Tuba3a Tubulin alpha-3 chain, Rattus norvegicus [Q68FR8]

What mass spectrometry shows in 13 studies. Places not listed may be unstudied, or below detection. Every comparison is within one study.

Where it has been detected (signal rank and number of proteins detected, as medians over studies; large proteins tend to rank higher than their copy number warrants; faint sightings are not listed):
testis	rank 70 of 3000 (4 studies, 26 to 320)
PC12 cells	rank 180 of 3900 (1 study)
brain	rank 170 of 2800 (3 studies, 14 to 280)
Sertoli cells	rank 300 of 4400 (1 study)
skeletal muscle	rank 330 of 3400 (1 study)
lung	rank 360 of 3900 (2 studies, 47 to 680)
kidney	rank 460 of 3900 (2 studies, 400 to 520)
spermatids	rank 1000 of 4200 (1 study)
spermatocytes	rank 1300 of 4300 (1 study)
NR8383 cells	rank 1300 of 3700 (2 studies, 560 to 2000)
hippocampus	rank 1700 of 4700 (2 studies, 61 to 3300)

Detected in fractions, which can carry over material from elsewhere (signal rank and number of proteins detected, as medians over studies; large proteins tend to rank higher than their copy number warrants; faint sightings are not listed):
spermatids, manchette	rank 2 of 1700 (1 study)

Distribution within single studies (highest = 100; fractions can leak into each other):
brain 100, testis 38, lung 15, spleen 3
testis 100, lung 70, kidney 15, skeletal muscle 15

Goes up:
hearts of young Sprague-Dawley rats, males and females pooled | doxorubicin vs saline | 2.3-fold (n=6)

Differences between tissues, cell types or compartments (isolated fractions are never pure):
Rattus norvegicus | kidney vs lung | quantified only in lung (n=8, technical repeats)
Rattus norvegicus | liver vs brain | quantified only in brain (n=8, technical repeats)
Rattus norvegicus | lung vs kidney | 4.1-fold higher (n=4)
Rattus norvegicus | skeletal muscle vs liver, both fresh frozen | 3.7-fold higher (n=4)
Rattus norvegicus | testis vs liver, both fresh frozen | 120-fold higher (n=4)
Rattus norvegicus | testis vs kidney | 7-fold higher (n=4)